Ptpa, Serine/threonine-protein phosphatase 2A activator in Mus musculus (entries 1 to 210 of 420)

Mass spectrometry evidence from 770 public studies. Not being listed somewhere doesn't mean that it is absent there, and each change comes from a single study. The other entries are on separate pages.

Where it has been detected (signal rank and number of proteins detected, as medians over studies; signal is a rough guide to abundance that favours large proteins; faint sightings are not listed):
midbrain; rank 180 of 5100 (1 study)
round spermatids; rank 200 of 6100 (2 studies, 190 to 210)
nucleus pulposus; rank 190 of 4300 (1 study)
calvarial osteoblasts; rank 320 of 4800 (1 study)
testis; rank 390 of 5200 (9 studies, middle half 200 to 420)
bone marrow inflammatory monocytes; rank 450 of 6700 (1 study)
sperm; rank 390 of 4200 (3 studies, 380 to 1100)
gonadal adipose tissue; rank 480 of 6400 (1 study)
peripheral nerve; rank 330 of 2900 (1 study)
blood myeloid cells; rank 490 of 6000 (1 study)
mini-oocytes; rank 490 of 6000 (1 study)
spleen; rank 520 of 6600 (11 studies, middle half 460 to 660)
pancreatic islets; rank 510 of 5500 (7 studies, 240 to 1300)
spinal cord; rank 390 of 3300 (5 studies, 320 to 980)
primary neurons; rank 660 of 9200 (1 study)
hypothalamus; rank 440 of 3900 (9 studies, middle half 300 to 590)
subcutaneous white adipose tissue; rank 540 of 6100 (3 studies, 520 to 650)
thymus; rank 640 of 7800 (3 studies, 540 to 800)
AML cells; rank 560 of 5600 (1 study)
T cells; rank 580 of 6100 (3 studies, 410 to 1100)
inhibitory forebrain neurons; rank 460 of 3800 (1 study)
Hoxb8 progenitor cells; rank 520 of 4800 (1 study)
peritoneal mast cells; rank 530 of 4700 (1 study)
forearm bone; rank 620 of 6400 (1 study)
gonadal white adipocytes; rank 680 of 7600 (1 study)
spermatocytes; rank 660 of 7000 (1 study)
Hoxb8-derived neutrophils; rank 500 of 3900 (1 study)
pelvis; rank 630 of 6100 (1 study)
neuroblastoma tumor; rank 770 of 8200 (2 studies, 670 to 860)
spinal cord macrophages; rank 780 of 8400 (1 study)
Ba/F3 cells; rank 610 of 4900 (3 studies, 600 to 940)
subcutaneous adipose tissue; rank 680 of 6200 (2 studies, 550 to 820)
glomeruli; rank 860 of 9700 (1 study)
marginal zone B cells; rank 610 of 4900 (1 study)
splenic marginal zone B cells; rank 620 of 4900 (1 study)
corpus callosum; rank 630 of 5100 (2 studies, 550 to 720)
B16-F10 cells; rank 760 of 7400 (1 study)
forebrain excitatory neurons; rank 610 of 4700 (1 study)
striatum; rank 630 of 4900 (10 studies, middle half 590 to 670)
ventral tegmental area; rank 530 of 3200 (1 study)
peritoneal macrophages; rank 790 of 6800 (1 study)
embryonic cerebral cortex; rank 760 of 6200 (2 studies, 650 to 870)
brain; rank 690 of 5000 (45 studies, middle half 520 to 920)
leukemia stem cells; rank 760 of 6100 (2 studies, 410 to 1100)
calvaria; rank 660 of 4600 (1 study)
blood progenitor cells; rank 890 of 8300 (1 study)
preCFU-E bone marrow progenitors; rank 660 of 4400 (1 study)
cortex; rank 650 of 4200 (3 studies, 260 to 670)
stomach; rank 880 of 7700 (3 studies, 860 to 1200)
preMegE bone marrow progenitors; rank 660 of 4200 (1 study)
lung neutrophils; rank 640 of 4000 (2 studies, 490 to 800)
blood basophils; rank 620 of 3700 (1 study)
Hoxb8-derived macrophages; rank 730 of 5100 (2 studies, 640 to 820)
spleen B cells; rank 790 of 5900 (2 studies, 740 to 840)
visceral adipose tissue; rank 820 of 6300 (2 studies, 540 to 1100)
dentate gyrus granule cell layer; rank 630 of 3700 (1 study)
hippocampus; rank 670 of 4100 (46 studies, middle half 550 to 810)
activated B cells; rank 920 of 7800 (2 studies, 780 to 1100)
reticulocytes; rank 470 of 2000 (1 study)
large intestine; rank 900 of 7300 (1 study)
cardiac outflow tract; rank 850 of 6200 (1 study)
preosteoclasts; rank 810 of 5600 (1 study)
dentate gyrus; rank 750 of 4700 (1 study)
cerebellum; rank 650 of 3500 (12 studies, middle half 620 to 830)
C2C12 cells; rank 850 of 6100 (2 studies, 800 to 900)
bone marrow neutrophils; rank 670 of 3700 (4 studies, 350 to 860)
femur; rank 670 of 3700 (2 studies, 640 to 710)
microglia; rank 840 of 5600 (10 studies, middle half 720 to 870)
epididymal white adipose tissue; rank 780 of 4800 (5 studies, 520 to 1200)
CD4+ T cells; rank 880 of 6100 (9 studies, middle half 760 to 1500)
cultured microglia; rank 950 of 7000 (1 study)
pancreatic epithelial cells; rank 840 of 5400 (1 study)
thalamus; rank 820 of 5200 (2 studies, 600 to 1000)
paw skin; rank 960 of 6900 (2 studies, 770 to 1200)
hippocampal CA pyramidal cell layer; rank 710 of 3800 (1 study)
frontal cortex; rank 760 of 4200 (3 studies, 490 to 1100)
brainstem; rank 830 of 5000 (2 studies, 750 to 910)
cerebral cortex; rank 820 of 4800 (14 studies, middle half 660 to 880)
astrocytes; rank 990 of 6800 (2 studies, 640 to 1300)
spinal cord stem cell cultures; rank 840 of 4900 (1 study)
sciatic nerve; rank 910 of 5500 (6 studies, 470 to 1300)
bone marrow; rank 640 of 2600 (5 studies, 260 to 660)
prefrontal cortex; rank 940 of 5600 (4 studies, 650 to 1600)
hippocampal neurons; rank 1100 of 7300 (2 studies, 560 to 1600)
cortical cultures (Mus musculus with Human alphaherpesvirus 1); rank 810 of 4100 (1 study)
hematopoietic progenitor cells; rank 1000 of 6600 (1 study)
kidney glomerulus; rank 1200 of 8800 (1 study)
pancreas; rank 1100 of 7400 (2 studies, 1000 to 1200)
cytotoxic T cells; rank 1000 of 6600 (5 studies, 970 to 1100)
cortical cultures; rank 840 of 4200 (1 study)
cochlea; rank 460 of 1300 (1 study)
brown adipose tissue; rank 880 of 4500 (10 studies, middle half 740 to 1100)
medial prefrontal cortex; rank 640 of 2400 (1 study)
BV-2 cells; rank 1000 of 6000 (5 studies, 670 to 1400)
Paneth cells; rank 900 of 4600 (1 study)
lung tumor; rank 950 of 5000 (2 studies, 770 to 1100)
γδT17 cells; rank 1000 of 6100 (1 study)
pre-B cells; rank 750 of 3000 (2 studies, 610 to 880)
CD8+ T cells; rank 1100 of 6500 (15 studies, middle half 860 to 1600)
olfactory bulb; rank 830 of 3600 (3 studies, 690 to 960)
aorta; rank 830 of 3600 (5 studies, 440 to 880)
bEnd.3 cells; rank 1000 of 5300 (2 studies, 810 to 1200)
Paneth cells (Mus musculus with Salmonella enterica); rank 940 of 4600 (1 study)
macrophages; rank 1000 of 5500 (2 studies, 710 to 1400)
somites; rank 1200 of 7500 (1 study)
medial forebrain bundle; rank 540 of 1500 (1 study)
adipose tissue; rank 1100 of 6500 (1 study)
quadriceps muscle; rank 930 of 4200 (2 studies, 380 to 1500)
anterior presomitic mesoderm; rank 1200 of 7500 (1 study)
neocortex; rank 1000 of 5100 (1 study)
glomerulus; rank 1000 of 5100 (4 studies, 1000 to 2000)
full-grown oocytes; rank 820 of 3200 (2 studies, 540 to 1100)
soleus muscle; rank 980 of 4500 (6 studies, 500 to 1300)
neural retina; rank 1200 of 6200 (2 studies, 1100 to 1200)
bone marrow monocytes; rank 940 of 4100 (1 study)
jejunum; rank 1100 of 5400 (3 studies, 1000 to 2300)
T-cell blasts; rank 950 of 4100 (1 study)
forebrain; rank 1000 of 4700 (2 studies, 770 to 1300)
rectus femoris muscle; rank 770 of 2700 (1 study)
circle of Willis; rank 940 of 4000 (1 study)
Hepa 1-6 cells; rank 1300 of 7800 (1 study)
posterior presomitic mesoderm; rank 1300 of 7400 (1 study)
bone marrow-derived macrophages; rank 1000 of 4300 (12 studies, middle half 890 to 1500)
ventral mesencephalon; rank 590 of 1500 (1 study)
MII oocytes; rank 1100 of 5200 (3 studies, 1000 to 1500)
late 2-cell embryo; rank 1100 of 5200 (2 studies, 850 to 1400)
lens fiber cells; rank 740 of 2300 (1 study)
retina; rank 860 of 3000 (16 studies, middle half 730 to 1000)
B cells; rank 1200 of 6000 (3 studies, 690 to 1600)
naive CD4+ T cells; rank 920 of 3500 (4 studies, 620 to 2200)
hematopoietic stem cells; rank 610 of 1500 (3 studies, 490 to 900)
IMG microglial cells; rank 1400 of 7700 (2 studies, 1100 to 1700)
ML-1 cells; rank 1300 of 7000 (1 study)
spleen T cells; rank 910 of 3300 (1 study)
nucleus accumbens; rank 650 of 1700 (4 studies, 330 to 1200)
natural killer cells; rank 1100 of 4600 (2 studies, 680 to 1500)
C2C12 myoblasts; rank 660 of 1700 (1 study)
peritoneal exudate cells; rank 1100 of 4700 (1 study)
orthotopic ovarian tumor; rank 490 of 930 (1 study)
monocytic MDSCs; rank 690 of 1900 (1 study)
CT26 cells; rank 740 of 2100 (1 study)
muscle stem cells; rank 1200 of 5900 (2 studies, 840 to 1600)
liver endothelial cells; rank 1000 of 4100 (1 study)
caudate putamen; rank 630 of 1500 (1 study)
RAW264.7 cells; rank 1200 of 4900 (5 studies, 510 to 1200)
bone marrow pro/pre-B cells; rank 1100 of 4200 (1 study)
hippocampal slice culture; rank 700 of 1800 (1 study)
mast cells; rank 1400 of 6600 (1 study)
Th2 cells; rank 1400 of 7200 (2 studies, 1200 to 1600)
cortical thymic epithelial cells; rank 910 of 2900 (1 study)
splenic CD4+ T cells; rank 700 of 1700 (1 study)
lung; rank 1200 of 5400 (20 studies, middle half 720 to 1500)
LSK hematopoietic stem and progenitor cells; rank 660 of 1500 (1 study)
late 1-cell embryo; rank 1200 of 5200 (2 studies, 1000 to 1500)
thoracic aorta; rank 1100 of 4400 (2 studies, 600 to 1700)
forepaw; rank 1000 of 3500 (1 study)
NSC-34 cells; rank 1400 of 6300 (1 study)
cortical GFP-negative cells; rank 1100 of 3900 (2 studies)
skeletal muscle; rank 1000 of 3600 (13 studies, middle half 980 to 1300)
CLU177 cells; rank 1100 of 4100 (1 study)
small cell lung cancer cells; rank 1300 of 5700 (1 study)
aortic root; rank 870 of 2400 (1 study)
synovial fluid; rank 780 of 2000 (1 study)
heart left ventricle; rank 1100 of 4200 (5 studies, 930 to 2700)
LM3 cells; rank 1400 of 5800 (1 study)
skin fibroblasts; rank 1300 of 5400 (1 study)
NIH-3T3 cells; rank 1200 of 4300 (9 studies, middle half 1000 to 1300)
retinal progenitor cells; rank 1200 of 4700 (1 study)
bone marrow stromal cells; rank 510 of 800 (1 study)
lens; rank 1000 of 3100 (2 studies, 980 to 1000)
lymph node T cells; rank 1500 of 7000 (1 study)
MutuDC cells; rank 1500 of 6400 (1 study)
immortalized macrophages; rank 1300 of 4900 (1 study)
immortalized bone marrow-derived macrophages; rank 1200 of 4400 (5 studies, 1000 to 1600)
ovary; rank 1500 of 6900 (2 studies, 1400 to 1700)
8-cell embryo; rank 1200 of 3900 (2 studies, 960 to 1400)
Neuro-2a cells; rank 1400 of 5200 (4 studies, 440 to 2000)
cultured hippocampal neurons; rank 1200 of 4400 (1 study)
ileum; rank 1200 of 3800 (2 studies, 640 to 1700)
brain endothelial cells; rank 1200 of 4300 (5 studies, 820 to 1700)
GT1-7 cells; rank 1200 of 3700 (1 study)
muscle; rank 1100 of 3500 (2 studies, 850 to 1400)
spermatogonia; rank 1500 of 5900 (2 studies, 950 to 2000)
gastrocnemius muscle; rank 1000 of 3100 (6 studies, 360 to 1500)
head; rank 1500 of 5800 (1 study)
splenic red pulp macrophages; rank 1500 of 6400 (1 study)
spinal cord neural stem cells; rank 1400 of 5400 (1 study)
mixed forebrain culture; rank 1100 of 3300 (1 study)
iKras PDAC cells; rank 1400 of 5100 (1 study)
N9 microglia; rank 1500 of 6300 (1 study)
right atrium; rank 1400 of 5500 (2 studies, 1200 to 1700)
left ventricle; rank 1300 of 4900 (4 studies, 1100 to 2200)
colon; rank 1200 of 3700 (10 studies, middle half 1000 to 1300)
AML12 cells; rank 1200 of 4100 (3 studies, 1100 to 1700)
embryo; rank 1400 of 5400 (2 studies, 1000 to 1800)
aortic arch; rank 860 of 1900 (2 studies, 840 to 890)
kidney; rank 1400 of 5200 (24 studies, middle half 1200 to 1700)
fibroblasts; rank 1600 of 6400 (2 studies, 1500 to 1600)
back skin; rank 1200 of 3600 (1 study)
dorsal root ganglion; rank 1700 of 7900 (3 studies, 1600 to 1900)
gastruloids; rank 1400 of 5000 (1 study)
C2C12 myotubes; rank 1200 of 3700 (4 studies, 740 to 2400)
neural progenitor cells; rank 1300 of 4600 (2 studies, 970 to 1700)
activated T cells; rank 940 of 2300 (1 study)
mammary tumor cells; rank 1000 of 2800 (2 studies, 970 to 1100)
cecum; rank 1300 of 4200 (1 study)
tear fluid; rank 730 of 1300 (2 studies, 680 to 780)
naive CD8+ T cells; rank 1400 of 4700 (2 studies, 1200 to 1600)
small intestine; rank 1600 of 6000 (2 studies, 1500 to 1600)
cortical neurons; rank 1500 of 5200 (8 studies, middle half 1200 to 1900)